**Protein YIPF3 (Yipf3), Mus musculus [Q3UDR8]**

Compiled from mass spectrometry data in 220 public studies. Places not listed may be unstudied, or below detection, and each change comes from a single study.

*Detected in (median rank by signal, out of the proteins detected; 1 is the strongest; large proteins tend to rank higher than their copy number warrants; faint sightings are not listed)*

• MIN6 cells; rank 1400 of 8300 (1 study)
• urine; rank 530 of 1200 (2 studies, 28 to 1000)
• ascites; rank 670 of 1500 (2 studies, 650 to 680)
• intestinal crypts; rank 1300 of 3800 (2 studies, 830 to 1700)
• fibroblasts; rank 1900 of 7900 (1 study)
• colon (Mus musculus with Citrobacter rodentium); rank 1700 of 4700 (1 study)
• Paneth cells; rank 1600 of 4600 (1 study)
• Paneth cells (Mus musculus with Salmonella enterica); rank 1700 of 4600 (1 study)
• pancreas; rank 2200 of 7400 (2 studies, 1700 to 2600)
• MEF cells; rank 1800 of 5100 (1 study)
• proximal colon; rank 2100 of 5900 (1 study)
• IMG microglial cells; rank 2400 of 7700 (2 studies, 2300 to 2500)
• lymph node fibroblastic reticular cells; rank 1500 of 2800 (1 study)
• small intestine epithelium; rank 1800 of 4200 (2 studies, 1100 to 2500)
• ileum; rank 2200 of 6100 (1 study)
• primary neurons; rank 2700 of 9200 (1 study)
• intestinal epithelial cells; rank 2500 of 7300 (1 study)
• prostate; rank 1700 of 3100 (2 studies, 1600 to 1800)
• colon epithelial cells; rank 2300 of 5800 (4 studies, 1900 to 4000)
• embryo head; rank 2600 of 7400 (1 study)
• distal colon; rank 2400 of 6000 (1 study)
• bone marrow-derived macrophages; rank 2500 of 6300 (6 studies, 2100 to 4600)
• gonadal white adipocytes; rank 2700 of 7600 (1 study)
• pulmonary artery smooth muscle cells; rank 1500 of 2200 (1 study)
• tenocytes; rank 2500 of 6200 (1 study)
• sublingual gland; rank 2000 of 3900 (1 study)
• large intestine; rank 2800 of 7300 (1 study)
• bone marrow-derived dendritic cells; rank 1800 of 3200 (1 study)
• J774A.1 cells; rank 2500 of 5900 (1 study)
• submandibular gland; rank 2100 of 3900 (1 study)
• spinal cord macrophages; rank 3100 of 8400 (1 study)
• C2C12 cells; rank 2600 of 6100 (2 studies)
• forebrain excitatory neurons; rank 2300 of 4700 (1 study)
• intestine; rank 3000 of 7600 (3 studies, 2300 to 3600)
• colon; rank 3100 of 8200 (4 studies, 1700 to 3700)
• stomach; rank 3000 of 7700 (3 studies, 2600 to 3700)
• kidney glomerulus; rank 3200 of 8800 (1 study)
• B16-F10 cells; rank 3000 of 7400 (1 study)
• cortical astrocytes; rank 2900 of 6500 (1 study)
• colon epithelium (Mus musculus with Citrobacter rodentium); rank 2800 of 6300 (1 study)
• RAW264.7 cells; rank 2800 of 5700 (2 studies, 2400 to 3100)
• immortalized bone marrow-derived macrophages; rank 2900 of 6300 (1 study)
• N9 microglia; rank 2900 of 6300 (1 study)
• retina; rank 3100 of 7300 (3 studies, 2800 to 4700)
• C2C12 myotubes; rank 2700 of 5400 (2 studies, 2600 to 2800)
• NSC-34 cells; rank 3000 of 6300 (1 study)
• dentate gyrus; rank 2600 of 4700 (1 study)
• Hepa 1-6 cells; rank 2900 of 6100 (2 studies, 1300 to 4600)
• pancreatic islets; rank 3200 of 7200 (4 studies, 2000 to 3900)
• γδT17 cells; rank 3000 of 6100 (1 study)
• subcutaneous white adipose tissue; rank 2900 of 5900 (2 studies, 1800 to 4100)
• cultured microglia; rank 3200 of 7000 (1 study)
• round spermatids; rank 3200 of 7000 (1 study)
• pancreatic cancer organoids; rank 2800 of 5100 (1 study)
• lung adenocarcinoma cells; rank 2900 of 5500 (1 study)
• jejunum; rank 3400 of 7600 (2 studies, 2100 to 4800)
• BMA3.1A7 cells; rank 2900 of 5500 (1 study)
• microglia; rank 3200 of 6600 (6 studies, 2800 to 5100)
• calvarial osteoblasts; rank 2700 of 4800 (1 study)
• visceral adipose tissue; rank 3100 of 6300 (2 studies, 2400 to 3900)
• subcutaneous adipose tissue; rank 3700 of 8700 (1 study)
• BV-2 cells; rank 3400 of 7100 (2 studies, 3300 to 3400)
• epididymal white adipose tissue; rank 2700 of 4400 (1 study)
• B16 cells; rank 3000 of 5600 (1 study)
• cardiomyocytes; rank 3100 of 5800 (2 studies, 2300 to 3900)
• adipose tissue; rank 3300 of 6500 (1 study)
• liver; rank 3200 of 5900 (31 studies, middle half 2900 to 3600)
• CD8+ T cells; rank 3400 of 6700 (7 studies, 3100 to 4700)
• GT1-7 cells; rank 2700 of 4200 (1 study)
• NIH-3T3 cells; rank 3200 of 5700 (5 studies, 2200 to 4400)
• cytotoxic T cells; rank 3500 of 6700 (4 studies, 3000 to 4000)
• kidney; rank 3500 of 6700 (8 studies, middle half 3000 to 4300)
• lung fibroblasts; rank 3600 of 7100 (1 study)
• bone marrow; rank 3800 of 7600 (2 studies, 3500 to 4100)
• embryonic stem cells; rank 3400 of 6000 (6 studies, 2800 to 5000)
• kidney tubules; rank 3400 of 6100 (2 studies, 3000 to 3700)
• CD4+ T cells; rank 3700 of 7100 (3 studies, 3100 to 5000)
• sperm; rank 3000 of 4600 (2 studies, 2700 to 3200)
• T cells; rank 3800 of 7400 (1 study)
• cortical neurons; rank 3600 of 6500 (4 studies, 2700 to 5800)
• podocytes; rank 3800 of 7400 (1 study)
• lung; rank 4000 of 8200 (6 studies, 2000 to 4300)
• embryonic fibroblasts; rank 3700 of 6800 (13 studies, middle half 2400 to 4000)
• dorsal root ganglion; rank 4200 of 8800 (2 studies, 3800 to 4600)
• mIMCD3 cells; rank 3300 of 5400 (1 study)
• hepatocytes; rank 3800 of 7100 (2 studies, 2700 to 4900)
• brown adipose tissue; rank 3100 of 4700 (5 studies, 950 to 4000)
• activated B cells; rank 4000 of 7800 (2 studies, 3800 to 4200)
• CGR8 cells; rank 3500 of 6000 (1 study)
• testis; rank 4200 of 8400 (3 studies, 3500 to 5200)
• ovary; rank 4100 of 7900 (1 study)
• muscle stem cells; rank 3800 of 6900 (1 study)
• pancreatic cancer cells; rank 3900 of 7100 (1 study)
• hippocampal neurons; rank 4000 of 7300 (2 studies, 2900 to 5100)
• gonadal adipose tissue; rank 3800 of 6400 (1 study)
• spermatocytes; rank 4000 of 7000 (1 study)
• pericytes; rank 3400 of 5000 (1 study)
• heart; rank 3900 of 6300 (2 studies, 3700 to 4000)
• astrocytes; rank 4100 of 6800 (2 studies, 3200 to 5000)
• spinal cord stem cell cultures; rank 4300 of 7700 (1 study)
• MutuDC cells; rank 4000 of 6400 (1 study)
• somites; rank 4400 of 7500 (1 study)
• cancer-associated fibroblasts; rank 3800 of 5500 (1 study)
• cardiac outflow tract; rank 4100 of 6200 (1 study)
• spleen; rank 4700 of 8200 (4 studies, 4200 to 5000)
• Neuro-2a cells; rank 4400 of 7200 (2 studies, 4100 to 4700)
• thymus; rank 4600 of 7900 (2 studies, 4300 to 5000)
• B cells; rank 4500 of 7500 (1 study)
• anterior presomitic mesoderm; rank 4500 of 7500 (1 study)
• mast cells; rank 4300 of 6600 (1 study)
• posterior presomitic mesoderm; rank 4600 of 7400 (1 study)
• hematopoietic progenitor cells; rank 4500 of 6600 (1 study)
• pluripotent stem cells; rank 4700 of 7000 (1 study)
• brain; rank 4600 of 6800 (2 studies, 4100 to 5200)
• glomeruli; rank 5600 of 9700 (1 study)
• small intestine; rank 4700 of 6900 (1 study)
• thoracic aorta; rank 5000 of 7900 (1 study)
• cerebellum; rank 4800 of 6900 (1 study)

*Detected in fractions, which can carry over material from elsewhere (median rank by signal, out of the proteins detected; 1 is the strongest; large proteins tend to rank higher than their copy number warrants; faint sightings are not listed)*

• COPI vesicles; rank 82 of 560 (1 study)
• T-cell blasts, T-cell immunological synaptosomes; rank 580 of 3300 (1 study)
• T-cell blasts, exosomes; rank 600 of 3100 (1 study)
• lung, extracellular vesicles; rank 700 of 2600 (1 study)
• hepatic stellate cells, membranes; rank 920 of 3900 (1 study)
• brain microvessels, microvascular fragments; rank 1800 of 9100 (1 study)
• small intestinal epithelial cells, membranes; rank 1600 of 6400 (1 study)
• bone marrow, membranes; rank 1800 of 8500 (1 study)

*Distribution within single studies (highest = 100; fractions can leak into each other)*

• large intestine 100, small intestine 100, stomach 96, bone marrow 55, down to brain 35

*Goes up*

• primary B cells from mouse lymph nodes; activated vs naive: 3.2× (n=3)
• CD19+ B cells sorted from lymph nodes of adult C57BL/6 mice; LPS and IL-4 (24 h) vs naive: 2.3× (n=3)
• B cells purified from lymph nodes of adult C57BL/6 mice; anti-CD40 (40 h) vs naive: 2.4× (n=3)
• B cells purified from lymph nodes of adult C57BL/6 mice; anti-CD40 + IL-4 (40 h) vs naive: 2.4× (n=3)
• B cells purified from lymph nodes of adult C57BL/6 mice; anti-IgM (40 h) vs naive: 2.7× (n=3)
• B cells purified from lymph nodes of adult C57BL/6 mice; anti-IgM + anti-CD40 (40 h) vs naive: 2.7× (n=3); this study has 2 more such comparisons
• cytoplasmic fraction of bone marrow cells from INR leukemic mice co-cultured with bone marrow endothelial cells; Compound 27 Elovl1 inhibitor (5 days) vs vehicle: 1.6× (n=3)
• EpCAM+ colonic epithelial cells sorted from distal colon of C57BL/6 mice; wild-type C. rodentium-attached cells (6 dpi) vs uninfected: 1.6× (n=3)
• EpCAM+ colonic epithelial cells sorted from distal colon of C57BL/6 mice; CRM12 C. rodentium-attached cells (6 dpi) vs uninfected: 1.7× (n=3)
• mouse H2.35 liver epithelial cells; 10 µM remdesivir vs infected DMSO control: 2.7× (n=3)
• cultured mouse keratinocytes co-cultured with dermal fibroblasts; Foxn1 overexpression vs GFP control, both in normoxia: 1.6×
• cytoplasmic fraction of livers from 3-month-old C57BL/6 mice; hepatocyte-specific Atg7 knockout vs control: 2.2×
• islets of Langerhans from young adult mice; beta-cell Atg7 knockout vs littermate control: 1.9× (n=3)
• sorted male germ cells from mouse testis; zygotene vs leptotene spermatocytes: 1.5× (n=3)

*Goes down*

• primary B cells from mouse lymph nodes; MYCi361 vs untreated, both activated: 2.2× (n=3)
• primary CD4+ T cells from mice transduced with a Foxk1 vector vs primary CD4+ T cells from mice transduced with an empty vector; FOXK1 overexpression vs empty vector, both activated with CD3/CD28 for 48 h: 2.2× (n=4)
• CD8+ T cells from wild-type mice; CD3/CD28 stimulation for 48 h vs not stimulated, Foxk1 knockout: 1.7× (n=4)
• mouse embryonic stem cells (E14TG2a) differentiated towards epiblast-like cells; 72 h of epiblast-like cell induction vs untreated: 1.9× (n=4)
• liver of male C57BL/6 mice; NPLC0393 vs no NPLC0393, both with CCl4: 1.4× (n=3)
• distant normal liver tissue of mice with hepatocellular carcinoma; HCC recurrence vs no recurrence: 1.8× (n=7)
• mouse MBEC4 brain microvascular endothelial cells; low arginine vs normal arginine medium, both with GCN2iB: 1.5× (n=3)
• 24 h urine collections from adult LRP2(fl/fl);apoE-Cre mice; proximal tubule megalin deletion vs Cre-negative control, before cardiac arrest and CPR: 2.6× (n=2)

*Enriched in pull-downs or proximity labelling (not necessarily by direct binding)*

• biotin-phenol proximity-labeled streptavidin pull-downs from AAV-infected primary mouse cortical neurons; APEX2-CDK3 proximity labeling vs control AAV: 4.4× (n=3)
• lysosome immunoprecipitates from liver of adult mice; LysoTag (L+) lysosome IP vs control (L-) IP: 74× (n=3)

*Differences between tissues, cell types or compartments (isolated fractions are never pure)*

• Mus musculus; dorsal spinal cord vs dorsal root ganglia: 3.1× lower (n=6)
• Mus musculus; liver vs brain: 2.2× higher (n=2)
• Mus musculus T-cell blasts; TIS vs parental cell lysate: quantified only in CD4 TIS (n=3)
• Mus musculus T-cell blasts; exosomes vs parental cell lysate: quantified only in CD4 exosomes (n=3)
• Mus musculus T-cell blasts; TIS vs parental cell lysate: 130× higher (n=3)
• Mus musculus T-cell blasts; exosomes vs parental cell lysate: 23× higher (n=3)